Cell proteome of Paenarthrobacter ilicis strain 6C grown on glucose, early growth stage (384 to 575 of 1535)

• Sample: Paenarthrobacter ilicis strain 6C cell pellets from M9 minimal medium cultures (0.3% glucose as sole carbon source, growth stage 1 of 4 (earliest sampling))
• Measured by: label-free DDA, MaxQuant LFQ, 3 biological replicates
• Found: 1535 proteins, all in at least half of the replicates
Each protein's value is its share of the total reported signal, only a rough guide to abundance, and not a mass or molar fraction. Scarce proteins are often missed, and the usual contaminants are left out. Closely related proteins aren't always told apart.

| Rank | Id | Protein | Abundance (%) | Seen in |
| --- | --- | --- | --- | --- |
| 384 | chromosome_prot_GMCHHGAN_001649_1607[loc | phosphoribosyl-ATP diphosphatase | 0.04 | 3/3 |
| 385 | chromosome_prot_GMCHHGAN_002369_2311[loc | GDSL-type esterase/lipase family protein | 0.039 | 3/3 |
| 386 | chromosome_prot_GMCHHGAN_001585_1550[loc | BlaI/MecI/CopY family transcriptional regulator | 0.039 | 3/3 |
| 387 | chromosome_prot_GMCHHGAN_001874_1831[loc | metal-sulfur cluster assembly factor | 0.039 | 3/3 |
| 388 | chromosome_prot_GMCHHGAN_003360_3291[loc | NHL domain-containing thioredoxin family protein | 0.039 | 3/3 |
| 389 | chromosome_prot_GMCHHGAN_002107_2061[loc | Rne/Rng family ribonuclease | 0.039 | 3/3 |
| 390 | ispD | 2-C-methyl-D-erythritol 4-phosphate cytidylyltransferase | 0.039 | 3/3 |
| 391 | mgrA | L-glyceraldehyde 3-phosphate reductase | 0.039 | 3/3 |
| 392 | dapC | succinyldiaminopimelate transaminase | 0.038 | 3/3 |
| 393 | chromosome_prot_GMCHHGAN_000533_520[locu | putative quinol monooxygenase | 0.038 | 3/3 |
| 394 | argF | ornithine carbamoyltransferase | 0.038 | 3/3 |
| 395 | chromosome_prot_GMCHHGAN_000489_476[locu | adenylosuccinate synthase | 0.038 | 3/3 |
| 396 | raiA | ribosome-associated translation inhibitor RaiA | 0.038 | 3/3 |
| 397 | hemB | porphobilinogen synthase | 0.038 | 3/3 |
| 398 | chromosome_prot_GMCHHGAN_001478_1444[loc | Rv2175c family DNA-binding protein | 0.037 | 3/3 |
| 399 | chromosome_prot_GMCHHGAN_000615_600[locu | hydroxymethylpyrimidine/phosphomethylpyrimidine kinase | 0.037 | 3/3 |
| 400 | chromosome_prot_GMCHHGAN_001145_1119[loc | transglycosylase family protein | 0.037 | 3/3 |
| 401 | coxB | cytochrome c oxidase subunit II | 0.037 | 3/3 |
| 402 | chromosome_prot_GMCHHGAN_001612_1577[loc | hypothetical protein | 0.037 | 3/3 |
| 403 | chromosome_prot_GMCHHGAN_001296_1266[loc | DivIVA domain-containing protein | 0.036 | 3/3 |
| 404 | chromosome_prot_GMCHHGAN_003581_3506[loc | NADPH-dependent F420 reductase | 0.036 | 3/3 |
| 405 | gdhA | NADP-specific glutamate dehydrogenase | 0.036 | 3/3 |
| 406 | trpB | tryptophan synthase subunit beta | 0.036 | 3/3 |
| 407 | chromosome_prot_GMCHHGAN_000629_614[locu | iron ABC transporter substrate-binding protein | 0.036 | 3/3 |
| 408 | chromosome_prot_GMCHHGAN_000716_697[locu | aldo/keto reductase | 0.035 | 3/3 |
| 409 | chromosome_prot_GMCHHGAN_001265_1238[loc | RNA-binding S4 domain-containing protein | 0.035 | 3/3 |
| 410 | dut | dUTP diphosphatase | 0.035 | 3/3 |
| 411 | chromosome_prot_GMCHHGAN_001618_1583[loc | low specificity L-threonine aldolase | 0.035 | 3/3 |
| 412 | hisF | imidazole glycerol phosphate synthase subunit HisF | 0.035 | 3/3 |
| 413 | chromosome_prot_GMCHHGAN_003492_3417[loc | alpha-ketoacid dehydrogenase subunit beta | 0.034 | 3/3 |
| 414 | chromosome_prot_GMCHHGAN_001193_1166[loc | purine-nucleoside phosphorylase | 0.034 | 3/3 |
| 415 | chromosome_prot_GMCHHGAN_000086_83[locus | rhodanese-like domain-containing protein | 0.034 | 3/3 |
| 416 | chromosome_prot_GMCHHGAN_000623_608[locu | NUDIX hydrolase family protein | 0.034 | 3/3 |
| 417 | chromosome_prot_GMCHHGAN_001971_1927[loc | cytochrome bc complex cytochrome b subunit | 0.034 | 3/3 |
| 418 | gnd | phosphogluconate dehydrogenase (NAD(+)-dependent, decarboxylating) | 0.033 | 3/3 |
| 419 | chromosome_prot_GMCHHGAN_002462_2401[loc | zinc-dependent metalloprotease | 0.033 | 3/3 |
| 420 | chromosome_prot_GMCHHGAN_001338_1308[loc | proline--tRNA ligase | 0.033 | 3/3 |
| 421 | chromosome_prot_GMCHHGAN_000546_533[locu | NAD(P)-dependent oxidoreductase | 0.033 | 3/3 |
| 422 | mmuM | homocysteine S-methyltransferase | 0.033 | 3/3 |
| 423 | chromosome_prot_GMCHHGAN_002454_2395[loc | trypsin-like peptidase domain-containing protein | 0.033 | 3/3 |
| 424 | ettA | energy-dependent translational throttle protein EttA | 0.032 | 3/3 |
| 425 | alaS | alanine--tRNA ligase | 0.032 | 3/3 |
| 426 | chromosome_prot_GMCHHGAN_002239_2185[loc | ABC transporter ATP-binding protein | 0.032 | 3/3 |
| 427 | chromosome_prot_GMCHHGAN_000662_647[locu | DUF4232 domain-containing protein | 0.031 | 3/3 |
| 428 | chromosome_prot_GMCHHGAN_001199_1172[loc | biotin carboxylase N-terminal domain-containing protein | 0.031 | 3/3 |
| 429 | chromosome_prot_GMCHHGAN_003488_3413[loc | universal stress protein | 0.031 | 3/3 |
| 430 | chromosome_prot_GMCHHGAN_001065_1040[loc | mannose-1-phosphate guanylyltransferase | 0.031 | 3/3 |
| 431 | leuC | 3-isopropylmalate dehydratase large subunit | 0.031 | 3/3 |
| 432 | chromosome_prot_GMCHHGAN_002310_2253[loc | hypothetical protein | 0.031 | 3/3 |
| 433 | ffh | signal recognition particle protein | 0.031 | 3/3 |
| 434 | prfA | peptide chain release factor 1 | 0.031 | 3/3 |
| 435 | chromosome_prot_GMCHHGAN_000784_760[locu | GatB/YqeY domain-containing protein | 0.031 | 3/3 |
| 436 | chromosome_prot_GMCHHGAN_002149_2098[loc | zinc ribbon domain-containing protein | 0.03 | 3/3 |
| 437 | chromosome_prot_GMCHHGAN_002368_2310[loc |  | 0.03 | 3/3 |
| 438 | mscL | large conductance mechanosensitive channel protein MscL | 0.03 | 3/3 |
| 439 | chromosome_prot_GMCHHGAN_002111_2065[loc | folylpolyglutamate synthase/dihydrofolate synthase family protein | 0.03 | 3/3 |
| 440 | sepH | septation protein SepH | 0.03 | 3/3 |
| 441 | chromosome_prot_GMCHHGAN_002186_2134[loc | RNA-binding protein | 0.03 | 3/3 |
| 442 | pPANIL_6C_prot_GMCHHGAN_003850_3774[locu | extracellular solute-binding protein | 0.029 | 3/3 |
| 443 | chromosome_prot_GMCHHGAN_002309_2252[loc | co-chaperone YbbN | 0.029 | 3/3 |
| 444 | chromosome_prot_GMCHHGAN_003358_3289[loc | helicase HerA-like domain-containing protein | 0.029 | 3/3 |
| 445 | chromosome_prot_GMCHHGAN_000285_275[locu | VOC family protein | 0.029 | 3/3 |
| 446 | chromosome_prot_GMCHHGAN_001052_1027[loc | exodeoxyribonuclease III | 0.029 | 3/3 |
| 447 | chromosome_prot_GMCHHGAN_000814_790[locu | amidohydrolase | 0.029 | 3/3 |
| 448 | chromosome_prot_GMCHHGAN_000242_232[locu | hypothetical protein | 0.029 | 3/3 |
| 449 | chromosome_prot_GMCHHGAN_003087_3019[loc | hypothetical protein | 0.029 | 3/3 |
| 450 | chromosome_prot_GMCHHGAN_003751_3675[loc | ParA family protein | 0.029 | 3/3 |
| 451 | chromosome_prot_GMCHHGAN_000958_933[locu | alkene reductase | 0.029 | 3/3 |
| 452 | chromosome_prot_GMCHHGAN_002692_2630[loc | acetyl-CoA C-acetyltransferase | 0.029 | 3/3 |
| 453 | manA | mannose-6-phosphate isomerase, class I | 0.028 | 3/3 |
| 454 | nagB | glucosamine-6-phosphate deaminase | 0.028 | 3/3 |
| 455 | pdhA | pyruvate dehydrogenase (acetyl-transferring) E1 component subunit alpha | 0.028 | 3/3 |
| 456 | ptsP | phosphoenolpyruvate--protein phosphotransferase | 0.028 | 3/3 |
| 457 | chromosome_prot_GMCHHGAN_003741_3665[loc | histidine phosphatase family protein | 0.028 | 3/3 |
| 458 | chromosome_prot_GMCHHGAN_001267_1240[loc | glycine--tRNA ligase | 0.028 | 3/3 |
| 459 | glgC | glucose-1-phosphate adenylyltransferase | 0.028 | 3/3 |
| 460 | chromosome_prot_GMCHHGAN_001622_1587[loc | hypothetical protein | 0.028 | 3/3 |
| 461 | speB | agmatinase | 0.028 | 3/3 |
| 462 | chromosome_prot_GMCHHGAN_003540_3465[loc | hypothetical protein | 0.028 | 3/3 |
| 463 | chromosome_prot_GMCHHGAN_000214_204[locu | GNAT family N-acetyltransferase | 0.027 | 3/3 |
| 464 | thrB | homoserine kinase | 0.027 | 3/3 |
| 465 | trpS | tryptophan--tRNA ligase | 0.027 | 3/3 |
| 466 | chromosome_prot_GMCHHGAN_000699_682[locu | hypothetical protein | 0.027 | 3/3 |
| 467 | rimP | ribosome maturation factor RimP | 0.027 | 3/3 |
| 468 | ispG | flavodoxin-dependent (E)-4-hydroxy-3-methylbut-2-enyl-diphosphate synthase | 0.027 | 3/3 |
| 469 | ilvN | acetolactate synthase small subunit | 0.027 | 3/3 |
| 470 | chromosome_prot_GMCHHGAN_002733_2670[loc | MaoC family dehydratase | 0.026 | 3/3 |
| 471 | ispF | 2-C-methyl-D-erythritol 2,4-cyclodiphosphate synthase | 0.026 | 3/3 |
| 472 | nrdE | class 1b ribonucleoside-diphosphate reductase subunit alpha | 0.026 | 3/3 |
| 473 | chromosome_prot_GMCHHGAN_001662_1620[loc | glutamate synthase subunit beta | 0.026 | 3/3 |
| 474 | chromosome_prot_GMCHHGAN_001890_1847[loc | ABC transporter ATP-binding protein | 0.026 | 3/3 |
| 475 | chromosome_prot_GMCHHGAN_000701_684[locu | ATP-dependent DNA helicase RecQ | 0.026 | 2/3 |
| 476 | alr | alanine racemase | 0.026 | 3/3 |
| 477 | def | peptide deformylase | 0.026 | 3/3 |
| 478 | chromosome_prot_GMCHHGAN_003745_3669[loc | ABC transporter substrate-binding protein | 0.026 | 3/3 |
| 479 | chromosome_prot_GMCHHGAN_001795_1752[loc | pyridoxamine 5-phosphate oxidase family protein | 0.026 | 3/3 |
| 480 | rlmB | 23S rRNA (guanosine(2251)-2-O)-methyltransferase RlmB | 0.026 | 3/3 |
| 481 | dapE | succinyl-diaminopimelate desuccinylase | 0.026 | 3/3 |
| 482 | chromosome_prot_GMCHHGAN_001138_1112[loc | NAD-dependent succinate-semialdehyde dehydrogenase | 0.026 | 3/3 |
| 483 | chromosome_prot_GMCHHGAN_000948_923[locu | response regulator transcription factor | 0.026 | 3/3 |
| 484 | hemC | hydroxymethylbilane synthase | 0.025 | 3/3 |
| 485 | chromosome_prot_GMCHHGAN_000877_853[locu | DUF3027 domain-containing protein | 0.025 | 3/3 |
| 486 | chromosome_prot_GMCHHGAN_002348_2291[loc | FMN-binding protein | 0.025 | 3/3 |
| 487 | chromosome_prot_GMCHHGAN_001389_1359[loc | histidinol-phosphate transaminase | 0.025 | 3/3 |
| 488 | chromosome_prot_GMCHHGAN_000075_72[locus | type 1 glutamine amidotransferase domain-containing protein | 0.025 | 3/3 |
| 489 | chromosome_prot_GMCHHGAN_002404_2345[loc | glycosyltransferase | 0.025 | 3/3 |
| 490 | chromosome_prot_GMCHHGAN_003152_3084[loc | alanine--glyoxylate aminotransferase family protein | 0.025 | 3/3 |
| 491 | chromosome_prot_GMCHHGAN_000246_236[locu | hypothetical protein | 0.025 | 3/3 |
| 492 | chromosome_prot_GMCHHGAN_000103_100[locu | hypothetical protein | 0.025 | 3/3 |
| 493 | chromosome_prot_GMCHHGAN_002195_2143[loc | P-II family nitrogen regulator | 0.025 | 3/3 |
| 494 | glpK | glycerol kinase GlpK | 0.025 | 3/3 |
| 495 | fdhD | formate dehydrogenase accessory sulfurtransferase FdhD | 0.025 | 3/3 |
| 496 | chromosome_prot_GMCHHGAN_001192_1165[loc | phospho-sugar mutase | 0.025 | 3/3 |
| 497 | chromosome_prot_GMCHHGAN_000288_278[locu | HAD family hydrolase | 0.024 | 3/3 |
| 498 | pPANIL_6C_prot_GMCHHGAN_003834_3758[locu | hypothetical protein | 0.024 | 3/3 |
| 499 | chromosome_prot_GMCHHGAN_001433_1400[loc | hypothetical protein | 0.024 | 3/3 |
| 500 | chromosome_prot_GMCHHGAN_002813_2746[loc | FAD-dependent oxidoreductase | 0.024 | 3/3 |
| 501 | chromosome_prot_GMCHHGAN_003021_2954[loc | transglycosylase domain-containing protein | 0.024 | 3/3 |
| 502 | chromosome_prot_GMCHHGAN_001719_1676[loc | DUF1852 domain-containing protein | 0.024 | 3/3 |
| 503 | chromosome_prot_GMCHHGAN_000864_840[locu | cold-shock protein | 0.024 | 3/3 |
| 504 | chromosome_prot_GMCHHGAN_003386_3311[loc | iron-siderophore ABC transporter substrate-binding protein | 0.024 | 3/3 |
| 505 | chromosome_prot_GMCHHGAN_001690_1647[loc | glucose 1-dehydrogenase | 0.024 | 3/3 |
| 506 | chromosome_prot_GMCHHGAN_003750_3674[loc | ParB/RepB/Spo0J family partition protein | 0.024 | 3/3 |
| 507 | hemE | uroporphyrinogen decarboxylase | 0.024 | 3/3 |
| 508 | chromosome_prot_GMCHHGAN_002536_2475[loc | amino acid ABC transporter ATP-binding protein | 0.023 | 3/3 |
| 509 | pcaH | protocatechuate 3,4-dioxygenase subunit beta | 0.023 | 3/3 |
| 510 | chromosome_prot_GMCHHGAN_002589_2528[loc | ferritin | 0.023 | 3/3 |
| 511 | chromosome_prot_GMCHHGAN_001941_1897[loc | FKBP-type peptidyl-prolyl cis-trans isomerase | 0.023 | 3/3 |
| 512 | chromosome_prot_GMCHHGAN_002255_2198[loc | malate:quinone oxidoreductase | 0.023 | 3/3 |
| 513 | purB | adenylosuccinate lyase | 0.023 | 3/3 |
| 514 | hisH | imidazole glycerol phosphate synthase subunit HisH | 0.023 | 3/3 |
| 515 | chromosome_prot_GMCHHGAN_000796_772[locu | DUF4193 domain-containing protein | 0.023 | 3/3 |
| 516 | dhaK | dihydroxyacetone kinase subunit DhaK | 0.023 | 3/3 |
| 517 | chromosome_prot_GMCHHGAN_000714_695[locu | bacterial proteasome activator family protein | 0.023 | 3/3 |
| 518 | adhP | alcohol dehydrogenase AdhP | 0.023 | 3/3 |
| 519 | chromosome_prot_GMCHHGAN_002438_2379[loc | ABC transporter substrate-binding protein | 0.022 | 3/3 |
| 520 | chromosome_prot_GMCHHGAN_001334_1304[loc | hypothetical protein | 0.022 | 3/3 |
| 521 | chromosome_prot_GMCHHGAN_000707_689[locu | septum formation family protein | 0.022 | 3/3 |
| 522 | pPANIL_6C_prot_GMCHHGAN_003813_3737[locu | hypothetical protein | 0.022 | 3/3 |
| 523 | rph | ribonuclease PH | 0.022 | 3/3 |
| 524 | chromosome_prot_GMCHHGAN_000704_686[locu | prolyl oligopeptidase family protein | 0.022 | 3/3 |
| 525 | folE | GTP cyclohydrolase I FolE | 0.022 | 3/3 |
| 526 | hisS | histidine--tRNA ligase | 0.022 | 3/3 |
| 527 | chromosome_prot_GMCHHGAN_002448_2389[loc | anti-sigma factor | 0.022 | 3/3 |
| 528 | chromosome_prot_GMCHHGAN_002013_1969[loc | glycosyltransferase family 4 protein | 0.022 | 2/3 |
| 529 | aspS | aspartate--tRNA ligase | 0.022 | 3/3 |
| 530 | chromosome_prot_GMCHHGAN_000605_590[locu | ABC transporter substrate-binding protein | 0.022 | 3/3 |
| 531 | chromosome_prot_GMCHHGAN_000664_649[locu | YcnI family protein | 0.022 | 3/3 |
| 532 | chromosome_prot_GMCHHGAN_001966_1922[loc | Lrp/AsnC ligand binding domain-containing protein | 0.022 | 3/3 |
| 533 | ileS | isoleucine--tRNA ligase | 0.022 | 3/3 |
| 534 | chromosome_prot_GMCHHGAN_003442_3367[loc | NADP-dependent malic enzyme | 0.022 | 3/3 |
| 535 | mshC | cysteine--1-D-myo-inosityl 2-amino-2-deoxy-alpha-D-glucopyranoside ligase | 0.022 | 3/3 |
| 536 | chromosome_prot_GMCHHGAN_001010_985[locu | hypothetical protein | 0.022 | 3/3 |
| 537 | chromosome_prot_GMCHHGAN_001475_1441[loc | class II 3-deoxy-7-phosphoheptulonate synthase | 0.022 | 3/3 |
| 538 | chromosome_prot_GMCHHGAN_001454_1421[loc | pseudouridine synthase | 0.022 | 3/3 |
| 539 | chromosome_prot_GMCHHGAN_001625_1590[loc | SufE family protein | 0.021 | 3/3 |
| 540 | thiS | sulfur carrier protein ThiS | 0.021 | 3/3 |
| 541 | otsB | trehalose-phosphatase | 0.021 | 3/3 |
| 542 | chromosome_prot_GMCHHGAN_002713_2650[loc | ankyrin repeat domain-containing protein | 0.021 | 3/3 |
| 543 | chromosome_prot_GMCHHGAN_002333_2276[loc | L-threonylcarbamoyladenylate synthase | 0.021 | 3/3 |
| 544 | chromosome_prot_GMCHHGAN_003389_3314[loc | DUF4194 domain-containing protein | 0.021 | 3/3 |
| 545 | aroB | 3-dehydroquinate synthase | 0.021 | 3/3 |
| 546 | chromosome_prot_GMCHHGAN_000069_66[locus | glycerate kinase | 0.021 | 3/3 |
| 547 | chromosome_prot_GMCHHGAN_000700_683[locu | phosphomannomutase/phosphoglucomutase | 0.02 | 3/3 |
| 548 | ribH | 6,7-dimethyl-8-ribityllumazine synthase | 0.02 | 3/3 |
| 549 | secA | preprotein translocase subunit SecA | 0.02 | 3/3 |
| 550 | aroC | chorismate synthase | 0.02 | 3/3 |
| 551 | chromosome_prot_GMCHHGAN_000668_652[locu | 6-pyruvoyl tetrahydropterin synthase family protein | 0.02 | 3/3 |
| 552 | nadA | quinolinate synthase NadA | 0.02 | 3/3 |
| 553 | trpA | tryptophan synthase subunit alpha | 0.02 | 3/3 |
| 554 | chromosome_prot_GMCHHGAN_000748_728[locu | 1,4-alpha-glucan branching enzyme | 0.02 | 3/3 |
| 555 | chromosome_prot_GMCHHGAN_001414_1384[loc | quinone oxidoreductase | 0.02 | 3/3 |
| 556 | der | ribosome biogenesis GTPase Der | 0.02 | 3/3 |
| 557 | gcvP | aminomethyl-transferring glycine dehydrogenase | 0.02 | 3/3 |
| 558 | chromosome_prot_GMCHHGAN_001218_1191[loc | protein phosphatase 2C domain-containing protein | 0.02 | 3/3 |
| 559 | chromosome_prot_GMCHHGAN_002978_2911[loc | metalloregulator ArsR/SmtB family transcription factor | 0.02 | 3/3 |
| 560 | mltG | endolytic transglycosylase MltG | 0.02 | 3/3 |
| 561 | chromosome_prot_GMCHHGAN_001200_1173[loc | nucleoside triphosphate pyrophosphatase | 0.02 | 3/3 |
| 562 | nusB | transcription antitermination factor NusB | 0.02 | 3/3 |
| 563 | sufU | Fe-S cluster assembly sulfur transfer protein SufU | 0.02 | 3/3 |
| 564 | rpe | ribulose-phosphate 3-epimerase | 0.019 | 3/3 |
| 565 | chromosome_prot_GMCHHGAN_001969_1925[loc | c-type cytochrome | 0.019 | 3/3 |
| 566 | chromosome_prot_GMCHHGAN_002076_2032[loc | hypothetical protein | 0.019 | 3/3 |
| 567 | nusA | transcription termination factor NusA | 0.019 | 3/3 |
| 568 | chromosome_prot_GMCHHGAN_002307_2250[loc | ABC transporter ATP-binding protein | 0.019 | 3/3 |
| 569 | gmk | guanylate kinase | 0.019 | 3/3 |
| 570 | murD | UDP-N-acetylmuramoyl-L-alanine--D-glutamate ligase | 0.019 | 3/3 |
| 571 | gltX | glutamate--tRNA ligase | 0.019 | 3/3 |
| 572 | pepN | aminopeptidase N | 0.019 | 3/3 |
| 573 | chromosome_prot_GMCHHGAN_001312_1282[loc | NAD-dependent epimerase/dehydratase family protein | 0.019 | 3/3 |
| 574 | chromosome_prot_GMCHHGAN_000049_46[locus | DUF5997 family protein | 0.019 | 3/3 |
| 575 | rsrA | mycothiol system anti-sigma-R factor | 0.019 | 3/3 |